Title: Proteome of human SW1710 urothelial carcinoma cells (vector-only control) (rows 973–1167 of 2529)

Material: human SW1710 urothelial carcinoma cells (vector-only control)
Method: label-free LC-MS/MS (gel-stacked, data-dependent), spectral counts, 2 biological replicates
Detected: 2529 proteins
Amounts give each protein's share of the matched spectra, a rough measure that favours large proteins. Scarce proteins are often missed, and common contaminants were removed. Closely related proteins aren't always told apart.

WARS1: 0.029%; BUB3: 0.029%; YLPM1: 0.029%; FKBP9: 0.029%; ANXA6: 0.029%; SUCLG2: 0.029%; SRP68: 0.029%; BCL2L13: 0.029%; ACOX1: 0.029%; SEH1L: 0.029%; DRG1: 0.029%; PSME3: 0.029%; DLG1: 0.029%; HLA-C: 0.029%; SLC34A2: 0.029%; TMOD3: 0.026%; MOV10: 0.026%.
RPS27: 0.026%; INF2: 0.026%; ALDH1B1: 0.026%; SMC4: 0.026%; PRKAR2A: 0.026%; PACSIN2: 0.026%; BCCIP: 0.026%; MINPP1: 0.026%; BYSL: 0.026%; TTYH3: 0.026%; HDGF: 0.026%; MRE11: 0.026%; NT5C2: 0.026%; WASHC5: 0.026%; EIF2AK2: 0.026%; GOLT1B: 0.026%; LPCAT1: 0.026%.
ITPR3: 0.026%; STT3A: 0.026%; NSFL1C: 0.026%; NIT2: 0.026%; HSD17B11: 0.026%; DDRGK1: 0.026%; LPP: 0.026%; CALD1: 0.026%; NAPRT: 0.026%; NIPSNAP3A: 0.026%; WASHC2A: 0.026%; KDM3B: 0.026%; PSMB4: 0.026%; SOAT1: 0.026%; MYH10: 0.026%; EIF4B: 0.026%; TWF1: 0.026%.
WDR5: 0.026%; CDK1: 0.026%; NRDC: 0.026%; ITGA3: 0.026%; EPB41L3: 0.026%; GTF3C1: 0.026%; SUPV3L1: 0.026%; NEDD4: 0.026%; TMX2: 0.026%; SLC25A12: 0.026%; SEPTIN11: 0.026%; SCYL1: 0.026%; CORO1B: 0.026%; NUP188: 0.026%; PPA1: 0.026%; AHNAK2: 0.026%; PGRMC1: 0.026%.
FDFT1: 0.026%; SPTLC1: 0.026%; WDR3: 0.026%; SNU13: 0.026%; TBRG4: 0.026%; RPS16: 0.026%; ZMYND8: 0.026%; PRDX2: 0.026%; EIF6: 0.026%; CPT2: 0.026%; USP10: 0.026%; TMEM245: 0.026%; METAP1: 0.026%; CAV2: 0.026%; PAK2: 0.026%; SKIC8: 0.026%; ORC3: 0.026%.
FNDC3B: 0.026%; CAPRIN1: 0.026%; PSMD4: 0.026%; ARHGAP1: 0.026%; SMS: 0.026%; PCBD1: 0.026%; AP1M1: 0.026%; PARVA: 0.026%; POLDIP3: 0.026%; RTRAF: 0.026%; NDUFB9: 0.026%; ACBD3: 0.026%; CYP27A1: 0.026%; NAP1L4: 0.026%; VAPA: 0.026%; RPL10: 0.026%; HADH: 0.026%.
DNAJB11: 0.026%; SUMF2: 0.026%; ABHD10: 0.026%; MRPL21: 0.026%; XPNPEP1: 0.026%; MRPS27: 0.026%; ADD3: 0.026%; LDLR: 0.026%; BICC1: 0.026%; TMED7: 0.026%; POGLUT2: 0.026%; ACAA2: 0.026%; GBA1: 0.026%; PTCD3: 0.026%; PLS1: 0.023%; PDIA5: 0.023%; ECHDC1: 0.023%.
ROCK2: 0.023%; PSMD8: 0.023%; DERA: 0.023%; TBC1D15: 0.023%; LASP1: 0.023%; DAP3: 0.023%; VPS45: 0.023%; AP3M1: 0.023%; BAG2: 0.023%; RMDN1: 0.023%; CPSF3: 0.023%; EIF3K: 0.023%; HIBADH: 0.023%; TRIP13: 0.023%; AHCYL1: 0.023%; SLC38A2: 0.023%; PNP: 0.023%.
ATP1B3: 0.023%; YBX1: 0.023%; PPP1R12A: 0.023%; IDE: 0.023%; RAI14: 0.023%; TXN: 0.023%; FKBP2: 0.023%; CNBP: 0.023%; RAB3GAP2: 0.023%; CPSF2: 0.023%; TM9SF2: 0.023%; SACM1L: 0.023%; SARNP: 0.023%; ABCD3: 0.023%; TECR: 0.023%; CDC37: 0.023%; MAPK14: 0.023%.
RPRD1B: 0.023%; OGT: 0.023%; PIGT: 0.023%; IGFBP7: 0.023%; TPP1: 0.023%; MCCC1: 0.023%; NOL9: 0.023%; TBCD: 0.023%; TST: 0.023%; HDAC1: 0.023%; MTOR: 0.023%; MGST1: 0.023%; TARDBP: 0.023%; DTYMK: 0.023%; DBT: 0.023%; ABHD12: 0.023%; PTPA: 0.023%.
HNRNPA0: 0.023%; WASF2: 0.023%; VAPB: 0.023%; VWA8: 0.023%; CSNK2A1: 0.023%; TOMM40: 0.023%; HPRT1: 0.023%; QRSL1: 0.023%; EPS15: 0.023%; POLR1A: 0.023%; TPT1: 0.023%; AFDN: 0.023%; PML: 0.023%; IVD: 0.023%; LUC7L2: 0.023%; UBA6: 0.023%; ERLIN1: 0.023%.
SCAMP3: 0.023%; UNC45A: 0.023%; NAA15: 0.023%; ESD: 0.023%; SLC1A5: 0.023%; LAMP2: 0.023%; EIF3J: 0.023%; ATP5MF: 0.023%.